Title: alpha-1,6-mannosyl-glycoprotein 6-beta-N-acetylglucosaminyltransferase (MGAT5) in Sus scrofa [A0A4X1ST51]

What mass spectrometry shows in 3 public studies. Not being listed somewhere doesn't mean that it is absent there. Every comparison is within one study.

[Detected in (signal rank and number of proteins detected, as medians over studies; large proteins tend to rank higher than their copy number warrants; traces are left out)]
anterior pituitary cells [#1400 of 6400 (1 study)]
pituitary gland [#2600 of 6400 (1 study)]
pancreas [#3300 of 6000 (1 study)]